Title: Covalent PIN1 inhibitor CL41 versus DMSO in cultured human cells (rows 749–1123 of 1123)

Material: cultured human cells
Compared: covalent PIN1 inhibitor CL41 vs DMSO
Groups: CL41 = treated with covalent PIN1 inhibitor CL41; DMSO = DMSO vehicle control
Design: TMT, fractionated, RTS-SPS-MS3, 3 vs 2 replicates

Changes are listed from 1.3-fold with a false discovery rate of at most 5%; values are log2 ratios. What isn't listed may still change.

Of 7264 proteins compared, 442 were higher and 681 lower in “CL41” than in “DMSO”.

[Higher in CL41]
CLNS1A — +0.4, 3/3 agree
MSN — +0.4, 3/3 agree
HMGCR — +0.4, 3/3 agree
UPF3B — +0.4, 3/3 agree
SLC7A6OS — +0.4, 3/3 agree
CLN5 — +0.4, 3/3 agree
RIMOC1 — +0.4, 3/3 agree
RNF41 — +0.4, 3/3 agree
RETREG3 — +0.4, 3/3 agree
FBXO21 — +0.4, 3/3 agree
ZNFX1 — +0.4, 3/3 agree
GFPT1 — +0.4, 3/3 agree
MBOAT7 — +0.4, 3/3 agree
ZNF597 — +0.4, 3/3 agree
TTC9C — +0.4, 3/3 agree
LRRC41 — +0.4, 3/3 agree
ZNF267 — +0.4, 3/3 agree
LRRC8D — +0.4, 3/3 agree
IREB2 — +0.4, 3/3 agree
ZNF264 — +0.4, 3/3 agree
UQCC1 — +0.4, 3/3 agree
RILPL1 — +0.4, 3/3 agree
EIF3J — +0.4, 3/3 agree
ACYP2 — +0.4, 3/3 agree
FGF2 — +0.4, 3/3 agree
HYOU1 — +0.4, 3/3 agree
SLC1A5 — +0.4, 3/3 agree
CSTF3 — +0.4, 3/3 agree
RHBDD1 — +0.4, 3/3 agree
CERT1 — +0.4, 3/3 agree
MED18 — +0.4, 3/3 agree
HDHD3 — +0.4, 3/3 agree
LTO1 — +0.4, 3/3 agree
NOP2 — +0.4, 3/3 agree
CBLL1 — +0.4, 3/3 agree
STX3 — +0.4, 3/3 agree
PDCL — +0.4, 3/3 agree
KCTD13 — +0.4, 3/3 agree
TACC2 — +0.4, 3/3 agree
NDUFAF2 — +0.4, 3/3 agree
NADK2 — +0.4, 3/3 agree
BCAR3 — +0.4, 3/3 agree
MYO7A — +0.4, 3/3 agree
FBXO30 — +0.4, 3/3 agree
NKIRAS1 — +0.4, 3/3 agree
UQCC2 — +0.4, 3/3 agree
TMBIM1 — +0.4, 3/3 agree
POR — +0.4, 3/3 agree
LAMB3 — +0.4, 3/3 agree
TAX1BP1 — +0.4, 3/3 agree
BAG1 — +0.4, 3/3 agree
ZNF627 — +0.4, 3/3 agree
GSTP1 — +0.4, 3/3 agree
CHORDC1 — +0.4, 3/3 agree
KDM4A — +0.4, 3/3 agree
SOCS7 — +0.4, 3/3 agree
KDSR — +0.4, 3/3 agree
VPS37A — +0.4, 3/3 agree
DNAJC1 — +0.4, 3/3 agree
SAR1B — +0.4, 3/3 agree
RAB10 — +0.4, 3/3 agree
SGTB — +0.4, 3/3 agree
PRKAB2 — +0.4, 3/3 agree
FBXL12 — +0.4, 3/3 agree
FHIP2A — +0.4, 3/3 agree
MANF — +0.4, 3/3 agree
AKAP8L — +0.4, 3/3 agree
ALG5 — +0.4, 3/3 agree

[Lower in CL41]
CDKN3 — -0.5, 3/3 agree
CAMKK2 — -0.5, 3/3 agree
HDAC3 — -0.5, 3/3 agree
SDE2 — -0.5, 3/3 agree
CXADR — -0.5, 3/3 agree
PBK — -0.5, 3/3 agree
ETV6 — -0.5, 3/3 agree
LDB1 — -0.5, 3/3 agree
NDE1 — -0.5, 3/3 agree
UBR7 — -0.5, 3/3 agree
ZBTB8A — -0.5, 3/3 agree
MSH6 — -0.5, 3/3 agree
SLC39A10 — -0.5, 3/3 agree
ELP3 — -0.5, 3/3 agree
DNAJC15 — -0.5, 3/3 agree
KNTC1 — -0.5, 3/3 agree
SHROOM1 — -0.5, 3/3 agree
PRRX2 — -0.5, 3/3 agree
AP1G2 — -0.5, 3/3 agree
MYC — -0.5, 3/3 agree
SENP6 — -0.5, 3/3 agree
FEM1B — -0.5, 3/3 agree
E4F1 — -0.5, 3/3 agree
TJP3 — -0.5, 3/3 agree
CCDC14 — -0.5, 3/3 agree
HPCAL4 — -0.5, 3/3 agree
CDR2 — -0.5, 3/3 agree
IPO4 — -0.5, 3/3 agree
MANBA — -0.5, 3/3 agree
MET — -0.5, 3/3 agree
ARHGAP29 — -0.5, 3/3 agree
NCAPH — -0.5, 3/3 agree
PLOD2 — -0.5, 3/3 agree
ADGRA3 — -0.5, 3/3 agree
DCAF1 — -0.5, 3/3 agree
TARBP2 — -0.5, 3/3 agree
SUGP2 — -0.5, 3/3 agree
HEATR6 — -0.5, 3/3 agree
DPH1 — -0.5, 3/3 agree
MVK — -0.5, 3/3 agree
SENP7 — -0.5, 3/3 agree
ZC3H10 — -0.5, 3/3 agree
UHRF1 — -0.5, 3/3 agree
GAS6 — -0.5, 3/3 agree
KIF20B — -0.5, 3/3 agree
MALT1 — -0.5, 3/3 agree
DVL1 — -0.5, 3/3 agree
QKI — -0.5, 3/3 agree
DCAF12 — -0.5, 3/3 agree
MSL1 — -0.5, 3/3 agree
ISYNA1 — -0.5, 3/3 agree
POLR2C — -0.5, 3/3 agree
HSH2D — -0.5, 3/3 agree
HPS3 — -0.5, 3/3 agree
DNMT1 — -0.5, 3/3 agree
TCF7L2 — -0.5, 3/3 agree
EHMT2 — -0.5, 3/3 agree
CKM — -0.5, 3/3 agree
FAAH — -0.5, 3/3 agree
THAP4 — -0.5, 3/3 agree
SYBU — -0.5, 3/3 agree
DDA1 — -0.5, 3/3 agree
ARHGAP45 — -0.5, 3/3 agree
MIS18A — -0.5, 3/3 agree
RNF166 — -0.5, 3/3 agree
CCDC71 — -0.5, 3/3 agree
PRIM2 — -0.5, 3/3 agree
MARS2 — -0.5, 3/3 agree
POLRMT — -0.5, 3/3 agree
SPC25 — -0.5, 3/3 agree
CENPI — -0.5, 3/3 agree
UBE3A — -0.5, 3/3 agree
SLC25A28 — -0.5, 3/3 agree
TTC7A — -0.5, 3/3 agree
XIAP — -0.5, 3/3 agree
RRM2 — -0.5, 3/3 agree
MAGEF1 — -0.5, 3/3 agree
FANCI — -0.5, 3/3 agree
MSL3B — -0.5, 3/3 agree
ZNF692 — -0.5, 3/3 agree
SESTD1 — -0.5, 3/3 agree
CIT — -0.5, 3/3 agree
DGKQ — -0.5, 3/3 agree
TNIP1 — -0.5, 3/3 agree
N4BP1 — -0.5, 3/3 agree
TRIOBP — -0.5, 3/3 agree
PPIL2 — -0.5, 3/3 agree
ARHGAP18 — -0.5, 3/3 agree
CRCP — -0.5, 3/3 agree
SLC26A6 — -0.5, 3/3 agree
CMIP — -0.5, 3/3 agree
H1-2 — -0.5, 3/3 agree
DMXL2 — -0.5, 3/3 agree
AFAP1 — -0.5, 3/3 agree
TFRC — -0.5, 3/3 agree
CBX2 — -0.5, 3/3 agree
MRPS2 — -0.5, 3/3 agree
LONP2 — -0.5, 3/3 agree
EEF2K — -0.5, 3/3 agree
DIS3L — -0.5, 3/3 agree
FASTKD2 — -0.5, 3/3 agree
ADCY3 — -0.5, 3/3 agree
EMC9 — -0.5, 3/3 agree
ERCC6L — -0.5, 3/3 agree
ING5 — -0.5, 3/3 agree
FAT1 — -0.5, 3/3 agree
CYB561 — -0.5, 3/3 agree
RBMS2 — -0.5, 3/3 agree
ANKRD13A — -0.5, 3/3 agree
MCCC2 — -0.5, 3/3 agree
CYBA — -0.5, 3/3 agree
CHPF — -0.5, 3/3 agree
PIAS1 — -0.5, 3/3 agree
ACTR5 — -0.5, 3/3 agree
WDR19 — -0.5, 3/3 agree
MRPS28 — -0.5, 3/3 agree
POLA2 — -0.5, 3/3 agree
NTAQ1 — -0.5, 3/3 agree
TIMM13 — -0.5, 3/3 agree
C1orf226 — -0.5, 3/3 agree
PPFIBP1 — -0.5, 3/3 agree
UTP18 — -0.5, 3/3 agree
FAM20B — -0.5, 3/3 agree
P3H3 — -0.5, 3/3 agree
GLDC — -0.5, 3/3 agree
ZFX — -0.5, 3/3 agree
RAD54B — -0.5, 3/3 agree
CHDH — -0.5, 3/3 agree
NFIL3 — -0.5, 3/3 agree
WDR76 — -0.5, 3/3 agree
POLR3A — -0.4, 3/3 agree
PDP1 — -0.4, 3/3 agree
POLD2 — -0.4, 3/3 agree
KDM4C — -0.4, 3/3 agree
PPP1R35 — -0.4, 3/3 agree
GPS2 — -0.4, 3/3 agree
FOXRED1 — -0.4, 3/3 agree
TMEM102 — -0.4, 3/3 agree
BTBD2 — -0.4, 3/3 agree
XRCC3 — -0.4, 3/3 agree
MSTO1 — -0.4, 3/3 agree
ZNF273 — -0.4, 3/3 agree
MRPS23 — -0.4, 3/3 agree
ZFYVE21 — -0.4, 3/3 agree
DCAF4 — -0.4, 3/3 agree
WRAP53 — -0.4, 3/3 agree
REST — -0.4, 3/3 agree
MINDY4 — -0.4, 3/3 agree
ANKIB1 — -0.4, 3/3 agree
THOC3 — -0.4, 3/3 agree
FAM171A2 — -0.4, 3/3 agree
ATAD2B — -0.4, 3/3 agree
ELAC2 — -0.4, 3/3 agree
RBL1 — -0.4, 3/3 agree
POLA1 — -0.4, 3/3 agree
TYW1 — -0.4, 3/3 agree
HAUS6 — -0.4, 3/3 agree
SH3PXD2A — -0.4, 3/3 agree
CHST14 — -0.4, 3/3 agree
EME1 — -0.4, 3/3 agree
DOP1B — -0.4, 3/3 agree
DNMT3B — -0.4, 3/3 agree
RADX — -0.4, 3/3 agree
LZTS2 — -0.4, 3/3 agree
CAV1 — -0.4, 3/3 agree
CEP131 — -0.4, 3/3 agree
AHR — -0.4, 3/3 agree
CLDND1 — -0.4, 3/3 agree
NSD1 — -0.4, 3/3 agree
POLK — -0.4, 3/3 agree
CTC1 — -0.4, 3/3 agree
GTPBP6 — -0.4, 3/3 agree
SOX13 — -0.4, 3/3 agree
PLD2 — -0.4, 3/3 agree
KBTBD7 — -0.4, 3/3 agree
BIRC2 — -0.4, 3/3 agree
BUD23 — -0.4, 3/3 agree
NFAT5 — -0.4, 3/3 agree
FOXK2 — -0.4, 3/3 agree
PIAS4 — -0.4, 3/3 agree
HMCES — -0.4, 3/3 agree
SERGEF — -0.4, 3/3 agree
DNAJB2 — -0.4, 3/3 agree
UNG — -0.4, 3/3 agree
SMNDC1 — -0.4, 3/3 agree
RIF1 — -0.4, 3/3 agree
PHLPP1 — -0.4, 3/3 agree
TTC12 — -0.4, 3/3 agree
TRUB1 — -0.4, 3/3 agree
ZNF276 — -0.4, 3/3 agree
SELENOO — -0.4, 3/3 agree
METTL15 — -0.4, 3/3 agree
EPM2AIP1 — -0.4, 3/3 agree
ELF2 — -0.4, 3/3 agree
CAT — -0.4, 3/3 agree
CHAF1A — -0.4, 3/3 agree
KIF15 — -0.4, 3/3 agree
SLC2A1 — -0.4, 3/3 agree
SLC25A29 — -0.4, 3/3 agree
FCHSD2 — -0.4, 3/3 agree
ATRIP — -0.4, 3/3 agree
ZNF644 — -0.4, 3/3 agree
NR2F6 — -0.4, 3/3 agree
FOXP4 — -0.4, 3/3 agree
DDHD2 — -0.4, 3/3 agree
CLSPN — -0.4, 3/3 agree
ZNF318 — -0.4, 3/3 agree
PASK — -0.4, 3/3 agree
RNF216 — -0.4, 3/3 agree
ST14 — -0.4, 3/3 agree
SLC12A2 — -0.4, 3/3 agree
FAM117A — -0.4, 3/3 agree
SETMAR — -0.4, 3/3 agree
PLEKHA2 — -0.4, 3/3 agree
SYT7 — -0.4, 3/3 agree
FTSJ1 — -0.4, 3/3 agree
UAP1L1 — -0.4, 3/3 agree
PDK3 — -0.4, 3/3 agree
CABIN1 — -0.4, 3/3 agree
WDHD1 — -0.4, 3/3 agree
MYO10 — -0.4, 3/3 agree
ATR — -0.4, 3/3 agree
IFT46 — -0.4, 3/3 agree
CHD6 — -0.4, 3/3 agree
MMS22L — -0.4, 3/3 agree
IGF2BP3 — -0.4, 3/3 agree
MSLN — -0.4, 3/3 agree
ATP13A3 — -0.4, 3/3 agree
MYO19 — -0.4, 3/3 agree
SLC19A1 — -0.4, 3/3 agree
DEPDC7 — -0.4, 3/3 agree
FSAF1 — -0.4, 3/3 agree
SCRIB — -0.4, 3/3 agree
KRIT1 — -0.4, 3/3 agree
ALDH1A3 — -0.4, 3/3 agree
SACS — -0.4, 3/3 agree
DDX28 — -0.4, 3/3 agree
POLR3B — -0.4, 3/3 agree
PHF20L1 — -0.4, 3/3 agree
GMNN — -0.4, 3/3 agree
ZNF8 — -0.4, 3/3 agree
KHK — -0.4, 3/3 agree
ODF2 — -0.4, 3/3 agree
CFDP1 — -0.4, 3/3 agree
INPPL1 — -0.4, 3/3 agree
SDCCAG8 — -0.4, 3/3 agree
ATP9A — -0.4, 3/3 agree
FBXL16 — -0.4, 3/3 agree
DCAF6 — -0.4, 3/3 agree
ZBTB14 — -0.4, 3/3 agree
NXN — -0.4, 3/3 agree
RAVER1 — -0.4, 3/3 agree
AGTPBP1 — -0.4, 3/3 agree
PRXL2C — -0.4, 3/3 agree
MAP1A — -0.4, 3/3 agree
ACAD10 — -0.4, 3/3 agree
CIAO2B — -0.4, 3/3 agree
ADNP — -0.4, 3/3 agree
TIMM10B — -0.4, 3/3 agree
SHROOM3 — -0.4, 3/3 agree
HUWE1 — -0.4, 3/3 agree
KDM1B — -0.4, 3/3 agree
ZHX2 — -0.4, 3/3 agree
FLOT1 — -0.4, 3/3 agree
ACAA2 — -0.4, 3/3 agree
SMIM26 — -0.4, 3/3 agree
SDC3 — -0.4, 3/3 agree
PTGR3 — -0.4, 3/3 agree
GSTO2 — -0.4, 3/3 agree
LSS — -0.4, 3/3 agree
POC1B — -0.4, 3/3 agree
MRTFB — -0.4, 3/3 agree
SUN2 — -0.4, 3/3 agree
NDC80 — -0.4, 3/3 agree
EPN3 — -0.4, 3/3 agree
SUPT20H — -0.4, 3/3 agree
POLR2L — -0.4, 3/3 agree
RAD51 — -0.4, 3/3 agree
IGSF3 — -0.4, 3/3 agree
IFT81 — -0.4, 3/3 agree
CSNK1D — -0.4, 3/3 agree
SNUPN — -0.4, 3/3 agree
HABP4 — -0.4, 3/3 agree
BCO2 — -0.4, 3/3 agree
SHKBP1 — -0.4, 3/3 agree
PALD1 — -0.4, 3/3 agree
PLCD3 — -0.4, 3/3 agree
IFT88 — -0.4, 3/3 agree
GPSM1 — -0.4, 3/3 agree
EHMT1 — -0.4, 3/3 agree
GTF2I — -0.4, 3/3 agree
PHLDB1 — -0.4, 3/3 agree
FBXO5 — -0.4, 3/3 agree
MARCKSL1 — -0.4, 3/3 agree
NEK6 — -0.4, 3/3 agree
CDC42BPG — -0.4, 3/3 agree
EFR3A — -0.4, 3/3 agree
PSD3 — -0.4, 3/3 agree
EPS8L1 — -0.4, 3/3 agree
RANBP6 — -0.4, 3/3 agree
CLOCK — -0.4, 3/3 agree
TRIM7 — -0.4, 3/3 agree
POLR2E — -0.4, 3/3 agree
PCDH1 — -0.4, 3/3 agree
SHANK3 — -0.4, 3/3 agree
TFDP1 — -0.4, 3/3 agree
RGS3 — -0.4, 3/3 agree